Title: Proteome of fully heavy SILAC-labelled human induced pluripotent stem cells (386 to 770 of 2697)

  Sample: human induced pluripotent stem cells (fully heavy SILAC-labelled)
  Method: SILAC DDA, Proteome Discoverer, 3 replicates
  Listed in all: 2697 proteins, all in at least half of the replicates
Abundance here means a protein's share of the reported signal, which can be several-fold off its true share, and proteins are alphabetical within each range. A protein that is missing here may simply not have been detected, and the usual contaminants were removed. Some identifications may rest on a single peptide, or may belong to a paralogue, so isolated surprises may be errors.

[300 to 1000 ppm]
  AASS (Alpha-aminoadipic semialdehyde synthase, mitochondrial)
  ACO2 (Aconitate hydratase, mitochondrial)
  AHNAK (Neuroblast differentiation-associated protein AHNAK)
  AIFM1 (Apoptosis-inducing factor 1, mitochondrial)
  AKAP12 (A-kinase anchor protein 12)
  ALDH7A1 (Alpha-aminoadipic semialdehyde dehydrogenase)
  ALYREF (THO complex subunit 4)
  ANXA6 (Annexin A6)
  AP2B1 (AP-2 complex subunit beta)
  ASNS (Asparagine synthetase [glutamine-hydrolyzing])
  ATP5PB (ATP synthase peripheral stalk subunit b, mitochondrial)
  ATP5PO (ATP synthase peripheral stalk subunit OSCP, mitochondrial)
  BANF1 (Barrier-to-autointegration factor)
  C1QBP (Complement component 1 Q subcomponent-binding protein, mitochondrial)
  CAD (Multifunctional protein CAD)
  CAND1 (Cullin-associated NEDD8-dissociated protein 1)
  CAPZA1 (F-actin-capping protein subunit alpha-1)
  CBR1 (Carbonyl reductase [NADPH] 1)
  CDC37 (Hsp90 co-chaperone Cdc37)
  CDC42 (Cell division control protein 42 homolog)
  CKB (Creatine kinase B-type)
  COPB1 (Coatomer subunit beta)
  CSDE1 (Cold shock domain-containing protein E1)
  CTSD (Cathepsin D)
  DDX1 (ATP-dependent RNA helicase DDX1)
  DHX15 (ATP-dependent RNA helicase DHX15)
  DLD (Dihydrolipoyl dehydrogenase, mitochondrial)
  EDF1 (Endothelial differentiation-related factor 1)
  EFTUD2 (116 kDa U5 small nuclear ribonucleoprotein component)
  EIF1AY (Eukaryotic translation initiation factor 1A, Y-chromosomal)
  EIF2A (Eukaryotic translation initiation factor 2A)
  EIF3D (Eukaryotic translation initiation factor 3 subunit D)
  EIF3E (Eukaryotic translation initiation factor 3 subunit E)
  EIF4G2 (Eukaryotic translation initiation factor 4 gamma 2)
  EIF5B (Eukaryotic translation initiation factor 5B)
  ENAH (Protein enabled homolog)
  ETF1 (Eukaryotic peptide chain release factor subunit 1)
  EWSR1 (RNA-binding protein EWS)
  FH (Fumarate hydratase, mitochondrial)
  GANAB (Neutral alpha-glucosidase AB)
  GMPS (GMP synthase [glutamine-hydrolyzing])
  GNAI2 (Guanine nucleotide-binding protein G(i) subunit alpha-2)
  GNB1 (Guanine nucleotide-binding protein G(I)/G(S)/G(T) subunit beta-1)
  GSPT1 (Eukaryotic peptide chain release factor GTP-binding subunit ERF3A)
  GTF2I (General transcription factor II-I)
  HDAC2 (Histone deacetylase 2)
  HINT1 (Adenosine 5'-monophosphoramidase HINT1)
  HNRNPAB (Heterogeneous nuclear ribonucleoprotein A/B)
  HSD17B4 (Peroxisomal multifunctional enzyme type 2)
  HSPA2 (Heat shock-related 70 kDa protein 2)
  HSPB1 (Heat shock protein beta-1)
  IGF2BP3 (Insulin-like growth factor 2 mRNA-binding protein 3)
  IMMT (MICOS complex subunit MIC60)
  LARS1 (Leucine--tRNA ligase, cytoplasmic)
  LASP1 (LIM and SH3 domain protein 1)
  LMNB2 (Lamin-B2)
  MAPRE1 (Microtubule-associated protein RP/EB family member 1)
  MARCKSL1 (MARCKS-related protein)
  MAT2A (S-adenosylmethionine synthase isoform type-2)
  MRPL12 (Large ribosomal subunit protein bL12m)
  MSH2 (DNA mismatch repair protein Msh2)
  MSH6 (DNA mismatch repair protein Msh6)
  NLN (Neurolysin, mitochondrial)
  NME2 (Nucleoside diphosphate kinase B)
  OAT (Ornithine aminotransferase, mitochondrial)
  OLA1 (Obg-like ATPase 1)
  PABPC4 (Polyadenylate-binding protein 4)
  PAFAH1B1 (Platelet-activating factor acetylhydrolase IB subunit beta)
  PARK7 (Parkinson disease protein 7)
  PHB1 (Prohibitin 1)
  PHB2 (Prohibitin-2)
  PNP (Purine nucleoside phosphorylase)
  PODXL (Podocalyxin)
  PPID (Peptidyl-prolyl cis-trans isomerase D)
  PRDX2 (Peroxiredoxin-2)
  PRDX5 (Peroxiredoxin-5, mitochondrial)
  PRDX6 (Peroxiredoxin-6)
  PRPF19 (Pre-mRNA-processing factor 19)
  PRPF8 (Pre-mRNA-processing-splicing factor 8)
  PSMA1 (Proteasome subunit alpha type-1)
  PSMB1 (Proteasome subunit beta type-1)
  PSMC1 (26S proteasome regulatory subunit 4)
  PSMC4 (26S proteasome regulatory subunit 6B)
  PSMC6 (26S proteasome regulatory subunit 10B)
  PSMD11 (26S proteasome non-ATPase regulatory subunit 11)
  PSMD3 (26S proteasome non-ATPase regulatory subunit 3)
  PUF60 (Poly(U)-binding-splicing factor PUF60)
  RAB1B (Ras-related protein Rab-1B)
  RAD23B (UV excision repair protein RAD23 homolog B)
  RANBP1 (Ran-specific GTPase-activating protein)
  RHOA (Transforming protein RhoA)
  RPA1 (Replication protein A 70 kDa DNA-binding subunit)
  RPN2 (Dolichyl-diphosphooligosaccharide--protein glycosyltransferase subunit 2)
  RTCB (RNA-splicing ligase RtcB homolog)
  RUVBL1 (RuvB-like 1)
  SCP2 (Sterol carrier protein 2)
  SF3B1 (Splicing factor 3B subunit 1)
  SF3B2 (Splicing factor 3B subunit 2)
  SF3B3 (Splicing factor 3B subunit 3)
  SHMT2 (Serine hydroxymethyltransferase, mitochondrial)
  SLC16A1 (Monocarboxylate transporter 1)
  SLC25A3 (Solute carrier family 25 member 3)
  SMARCA5 (SWI/SNF-related matrix-associated actin-dependent regulator of chromatin subfamily A member 5)
  SNRNP70 (U1 small nuclear ribonucleoprotein 70 kDa)
  SNU13 (NHP2-like protein 1)
  SOD1 (Superoxide dismutase [Cu-Zn])
  SRSF1 (Serine/arginine-rich splicing factor 1)
  SUB1 (Activated RNA polymerase II transcriptional coactivator p15)
  SUGT1 (Protein SGT1 homolog)
  SUMO2 (Small ubiquitin-related modifier 2)
  TCEA1 (Transcription elongation factor A protein 1)
  THRAP3 (Thyroid hormone receptor-associated protein 3)
  TJP1 (Tight junction protein 1)
  TMA7 (Translation machinery-associated protein 7)
  TPM4 (Tropomyosin alpha-4 chain)
  TRAP1 (Heat shock protein 75 kDa, mitochondrial)
  TXNDC17 (Thioredoxin domain-containing protein 17)
  U2AF2 (Splicing factor U2AF 65 kDa subunit)
  UQCRC2 (Cytochrome b-c1 complex subunit 2, mitochondrial)
  USO1 (General vesicular transport factor p115)
  USP7 (Ubiquitin carboxyl-terminal hydrolase 7)

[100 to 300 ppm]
  ABCE1 (ATP-binding cassette sub-family E member 1)
  ACAA2 (3-ketoacyl-CoA thiolase, mitochondrial)
  ACACA (Acetyl-CoA carboxylase 1)
  ACIN1 (Apoptotic chromatin condensation inducer in the nucleus)
  ACOT7 (Cytosolic acyl coenzyme A thioester hydrolase)
  ACSL3 (Fatty acid CoA ligase Acsl3)
  ACTR3 (Actin-related protein 3)
  ADAR (Double-stranded RNA-specific adenosine deaminase)
  ADSS2 (Adenylosuccinate synthetase isozyme 2)
  AHSA1 (Activator of 90 kDa heat shock protein ATPase homolog 1)
  ALDH18A1 (Delta-1-pyrroline-5-carboxylate synthase)
  ANXA1 (Annexin A1)
  ANXA3 (Annexin A3)
  ARCN1 (Coatomer subunit delta)
  ARHGDIA (Rho GDP-dissociation inhibitor 1)
  ARPC2 (Actin-related protein 2/3 complex subunit 2)
  ATP5MG (ATP synthase F(0) complex subunit g, mitochondrial)
  ATP5PD (ATP synthase peripheral stalk subunit d, mitochondrial)
  ATP5PF (ATP synthase peripheral stalk subunit F6, mitochondrial)
  BCAP31 (B-cell receptor-associated protein 31)
  BCLAF1 (Bcl-2-associated transcription factor 1)
  BUB3 (Mitotic checkpoint protein BUB3)
  BZW1 (eIF5-mimic protein 2)
  CAPG (Macrophage-capping protein)
  CAPZB (F-actin-capping protein subunit beta)
  CBS (Cystathionine beta-synthase)
  CBX5 (Chromobox protein homolog 5)
  CCAR2 (Cell cycle and apoptosis regulator protein 2)
  CD2AP (CD2-associated protein)
  CD9 (CD9 antigen)
  CDK1 (Cyclin-dependent kinase 1)
  CHORDC1 (Cysteine and histidine-rich domain-containing protein 1)
  CKAP4 (Cytoskeleton-associated protein 4)
  CKAP5 (Cytoskeleton-associated protein 5)
  CLTA (Clathrin light chain A)
  CNBP (CCHC-type zinc finger nucleic acid binding protein)
  COPA (Coatomer subunit alpha)
  COPB2 (Coatomer subunit beta')
  COPS2 (COP9 signalosome complex subunit 2)
  COX4I1 (Cytochrome c oxidase subunit 4 isoform 1, mitochondrial)
  COX5A (Cytochrome c oxidase subunit 5A, mitochondrial)
  COX5B (Cytochrome c oxidase subunit 5B, mitochondrial)
  CPSF6 (Cleavage and polyadenylation specificity factor subunit 6)
  CRMP1 (Dihydropyrimidinase-related protein 1)
  CS (Citrate synthase, mitochondrial)
  CSRP1 (Cysteine and glycine-rich protein 1)
  CTNND1 (Catenin delta-1)
  CTPS1 (CTP synthase 1)
  CTSC (Dipeptidyl peptidase 1)
  CUTA (Protein CutA)
  DARS1 (Aspartate--tRNA ligase, cytoplasmic)
  DBI (Acyl-CoA-binding protein)
  DDB1 (DNA damage-binding protein 1)
  DDX18 (ATP-dependent RNA helicase DDX18)
  DDX19B (ATP-dependent RNA helicase DDX19B)
  DDX3X (ATP-dependent RNA helicase DDX3X)
  DDX46 (Probable ATP-dependent RNA helicase DDX46)
  DDX6 (Probable ATP-dependent RNA helicase DDX6)
  DHCR24 (Delta(24)-sterol reductase)
  DHX29 (ATP-dependent RNA helicase DHX29)
  DKC1 (H/ACA ribonucleoprotein complex subunit DKC1)
  DNAJA1 (DnaJ homolog subfamily A member 1)
  DNAJA2 (DnaJ homolog subfamily A member 2)
  DNM1L (Dynamin-1-like protein)
  DNMT1 (DNA (cytosine-5)-methyltransferase 1)
  DNMT3A (DNA (cytosine-5)-methyltransferase 3A)
  DSTN (Destrin)
  DYNLL1 (Dynein light chain 1, cytoplasmic)
  ECHS1 (Enoyl-CoA hydratase, mitochondrial)
  ECPAS (Proteasome adapter and scaffold protein ECM29)
  EIF2S2 (Eukaryotic translation initiation factor 2 subunit 2)
  EIF3G (Eukaryotic translation initiation factor 3 subunit G)
  EIF3H (Eukaryotic translation initiation factor 3 subunit H)
  EIF4E (Eukaryotic translation initiation factor 4E)
  EIF5 (Eukaryotic translation initiation factor 5)
  ELOB (Elongin-B)
  ENSA (Alpha-endosulfine)
  EPB41L2 (Band 4.1-like protein 2)
  ERLIN2 (Erlin-2)
  ESD (S-formylglutathione hydrolase)
  ETFB (Electron transfer flavoprotein subunit beta)
  F11R (Junctional adhesion molecule A)
  FBL (rRNA 2'-O-methyltransferase fibrillarin)
  FDFT1 (Squalene synthase)
  FEN1 (Flap endonuclease 1)
  FLNC (Filamin-C)
  FXR1 (RNA-binding protein FXR1)
  G3BP1 (Ras GTPase-activating protein-binding protein 1)
  G3BP2 (Ras GTPase-activating protein-binding protein 2)
  GARS1 (Glycine--tRNA ligase)
  GCN1 (Stalled ribosome sensor GCN1)
  GDI1 (Rab GDP dissociation inhibitor alpha)
  GGCT (Gamma-glutamylcyclotransferase)
  GLG1 (Golgi apparatus protein 1)
  GLOD4 (Glyoxalase domain-containing protein 4)
  GLUD1 (Glutamate dehydrogenase 1, mitochondrial)
  GMFB (Glia maturation factor beta)
  GNG5 (Guanine nucleotide-binding protein G(I)/G(S)/G(O) subunit gamma-5)
  GOT2 (Aspartate aminotransferase, mitochondrial)
  GRPEL1 (GrpE protein homolog 1, mitochondrial)
  GSR (Glutathione reductase, mitochondrial)
  H1-10 (Histone H1.10)
  H2AC21 (Histone H2A type 2-B)
  H2BC1 (Histone H2B type 1-A)
  H3-3A (Histone H3.3)
  HADHB (Trifunctional enzyme subunit beta, mitochondrial)
  HK1 (Hexokinase-1)
  HNRNPH3 (Heterogeneous nuclear ribonucleoprotein H3)
  HNRNPR (Heterogeneous nuclear ribonucleoprotein R)
  HNRNPUL1 (Heterogeneous nuclear ribonucleoprotein U-like protein 1)
  HSD17B12 (Very-long-chain 3-oxoacyl-CoA reductase)
  IARS1 (Isoleucine--tRNA ligase, cytoplasmic)
  IDI1 (Isopentenyl-diphosphate Delta-isomerase 1)
  IGF2BP2 (Insulin-like growth factor 2 mRNA-binding protein 2)
  IQGAP2 (Ras GTPase-activating-like protein IQGAP2)
  JPT2 (Jupiter microtubule associated homolog 2)
  KHDRBS3 (KH domain-containing, RNA-binding, signal transduction-associated protein 3)
  KIF5B (Kinesin-1 heavy chain)
  KLC1 (Kinesin light chain 1)
  KRT19 (Keratin, type I cytoskeletal 19)
  LAP3 (Cytosol aminopeptidase)
  LARP1 (La-related protein 1)
  LMNA (Prelamin-A/C)
  LRRC59 (Leucine-rich repeat-containing protein 59)
  LUC7L2 (Putative RNA-binding protein Luc7-like 2)
  MACF1 (Microtubule-actin cross-linking factor 1, isoforms 1/2/3/4/5)
  MACROH2A1 (Core histone macro-H2A.1)
  MAGEA4 (Melanoma-associated antigen 4)
  MANF (Mesencephalic astrocyte-derived neurotrophic factor)
  MCM2 (DNA replication licensing factor MCM2)
  MCM7 (DNA replication licensing factor MCM7)
  MGST1 (Microsomal glutathione S-transferase 1)
  MIX23 (Protein MIX23)
  MTHFD2 (Bifunctional methylenetetrahydrofolate dehydrogenase/cyclohydrolase, mitochondrial)
  MTPN (Myotrophin)
  MTREX (Exosome RNA helicase MTR4)
  MUC17 (Mucin-17)
  MYBBP1A (Myb-binding protein 1A)
  NAA10 (N-alpha-acetyltransferase 10)
  NAA15 (N-alpha-acetyltransferase 15, NatA auxiliary subunit)
  NAA50 (N-alpha-acetyltransferase 50)
  NAMPT (Nicotinamide phosphoribosyltransferase)
  NARS1 (Asparagine--tRNA ligase, cytoplasmic)
  NEDD8 (Ubiquitin-like protein NEDD8)
  NELFE (Negative elongation factor E)
  NES (Nestin)
  NHERF1 (Na(+)/H(+) exchange regulatory cofactor NHE-RF1)
  NMT1 (Glycylpeptide N-tetradecanoyltransferase 1)
  NOMO2 (BOS complex subunit NOMO2)
  NOP2 (28S rRNA (cytosine(4447)-C(5))-methyltransferase)
  NOP56 (Nucleolar protein 56)
  NSUN2 (RNA cytosine C(5)-methyltransferase NSUN2)
  NUP50 (Nuclear pore complex protein Nup50)
  NUP93 (Nuclear pore complex protein Nup93)
  NUTF2 (Nuclear transport factor 2)
  OGDH (2-oxoglutarate dehydrogenase complex component E1)
  PAK2 (Serine/threonine-protein kinase PAK 2)
  PCNP (PEST proteolytic signal-containing nuclear protein)
  PDCD11 (Protein RRP5 homolog)
  PDCD5 (Programmed cell death protein 5)
  PDHB (Pyruvate dehydrogenase E1 component subunit beta, mitochondrial)
  PFAS (Phosphoribosylformylglycinamidine synthase)
  PFDN2 (Prefoldin subunit 2)
  PFDN5 (Prefoldin subunit 5)
  PLEC (Plectin)
  PLS3 (Plastin-3)
  POR (NADPH--cytochrome P450 reductase)
  PPIF (Peptidyl-prolyl cis-trans isomerase F, mitochondrial)
  PPP1CA (Serine/threonine-protein phosphatase PP1-alpha catalytic subunit)
  PPP1R12A (Protein phosphatase 1 regulatory subunit 12A)
  PPP2R2A (Serine/threonine-protein phosphatase 2A 55 kDa regulatory subunit B alpha isoform)
  PRMT5 (Protein arginine N-methyltransferase 5)
  PRRC2C (Protein PRRC2C)
  PSAP (Prosaposin)
  PSMA2 (Proteasome subunit alpha type-2)
  PSMA3 (Proteasome subunit alpha type-3)
  PSMA5 (Proteasome subunit alpha type-5)
  PSMB7 (Proteasome subunit beta type-7)
  PSMC5 (26S proteasome regulatory subunit 8)
  PSMD1 (26S proteasome non-ATPase regulatory subunit 1)
  PSMD12 (26S proteasome non-ATPase regulatory subunit 12)
  PSMD13 (26S proteasome non-ATPase regulatory subunit 13)
  PSMD7 (26S proteasome non-ATPase regulatory subunit 7)
  PSME3 (Proteasome activator complex subunit 3)
  PYCR2 (Pyrroline-5-carboxylate reductase 2)
  PYM1 (Partner of Y14 and mago)
  QDPR (Dihydropteridine reductase)
  RAB5C (Ras-related protein Rab-5C)
  RAC1 (Ras-related C3 botulinum toxin substrate 1)
  RALA (Ras-related protein Ral-A)
  RALY (RNA-binding protein Raly)
  RBBP4 (Histone-binding protein RBBP4)
  RBBP7 (Histone-binding protein RBBP7)
  RBM14 (RNA-binding protein 14)
  RBM25 (RNA-binding protein 25)
  RCN1 (Reticulocalbin-1)
  RDX (Radixin)
  RNPS1 (RNA-binding protein with serine-rich domain 1)
  RPL35A (Large ribosomal subunit protein eL33)
  RPL38 (Large ribosomal subunit protein eL38)
  RPS10 (Small ribosomal subunit protein eS10)
  RPS26 (Small ribosomal subunit protein eS26)
  RRM1 (Ribonucleoside-diphosphate reductase large subunit)
  RTRAF (RNA transcription, translation and transport factor protein)
  S100A11 (Protein S100-A11)
  SAFB2 (Scaffold attachment factor B2)
  SAR1A (Small COPII coat GTPase SAR1A)
  SCRN1 (Secernin-1)
  SEC31A (Protein transport protein Sec31A)
  SEPHS1 (Selenide, water dikinase 1)
  SF1 (Splicing factor 1)
  SF3A1 (Splicing factor 3A subunit 1)
  SF3A3 (Splicing factor 3A subunit 3)
  SGTA (Small glutamine-rich tetratricopeptide repeat-containing protein alpha)
  SKP1 (S-phase kinase-associated protein 1)
  SLC25A24 (Mitochondrial adenyl nucleotide antiporter SLC25A24)
  SMAP (Small acidic protein)
  SMC1A (Structural maintenance of chromosomes protein 1A)
  SMC3 (Structural maintenance of chromosomes protein 3)
  SNRNP200 (U5 small nuclear ribonucleoprotein 200 kDa helicase)
  SNRPA1 (U2 small nuclear ribonucleoprotein A')
  SNRPB (Small nuclear ribonucleoprotein-associated proteins B and B')
  SNRPC (U1 small nuclear ribonucleoprotein C)
  SNRPD1 (Small nuclear ribonucleoprotein Sm D1)
  SNX2 (Sorting nexin-2)
  SPART (Spartin)
  SPATS2L (SPATS2-like protein)
  SRP72 (Signal recognition particle subunit SRP72)
  SRP9 (Signal recognition particle 9 kDa protein)
  SRSF7 (Serine/arginine-rich splicing factor 7)
  STOML2 (Stomatin-like protein 2, mitochondrial)
  SUCLA2 (Succinate--CoA ligase [ADP-forming] subunit beta, mitochondrial)
  SUCLG1 (Succinate--CoA ligase [ADP/GDP-forming] subunit alpha, mitochondrial)
  TARDBP (TAR DNA-binding protein 43)
  TBCB (Tubulin-folding cofactor B)
  TCERG1 (Transcription elongation regulator 1)
  TIMM13 (Mitochondrial import inner membrane translocase subunit Tim13)
  TJP2 (Tight junction protein 2)
  TMED10 (Transmembrane emp24 domain-containing protein 10)
  TOMM40 (Mitochondrial import receptor subunit TOM40 homolog)
  TOMM70 (Mitochondrial import receptor subunit TOM70)
  TPD52 (Tumor protein D52)
  TPD52L2 (Tumor protein D54)
  TPP2 (Tripeptidyl-peptidase 2)
  TUBB4B (Tubulin beta-4B chain)
  TXNDC12 (Thioredoxin domain-containing protein 12)
  TXNL1 (Thioredoxin-like protein 1)
  UBA2 (SUMO-activating enzyme subunit 2)
  UBE2I (SUMO-conjugating enzyme UBC9)
  UBE2L3 (Ubiquitin-conjugating enzyme E2 L3)
  UBE2V1 (Ubiquitin-conjugating enzyme E2 variant 1)
  UBR4 (E3 ubiquitin-protein ligase UBR4)
  UGDH (UDP-glucose 6-dehydrogenase)
  UPF1 (Regulator of nonsense transcripts 1)
  USP14 (Ubiquitin carboxyl-terminal hydrolase 14)
  VAPA (Vesicle-associated membrane protein-associated protein A)
  VASP (Vasodilator-stimulated phosphoprotein)
  VAT1 (Synaptic vesicle membrane protein VAT-1 homolog)
  VSNL1 (Visinin-like protein 1)
  WARS1 (Tryptophan--tRNA ligase, cytoplasmic)
  WDHD1 (WD repeat and HMG-box DNA-binding protein 1)
  YTHDF3 (YTH domain-containing family protein 3)
  ZC3H15 (Zinc finger CCCH domain-containing protein 15)
  ZYX (Zyxin)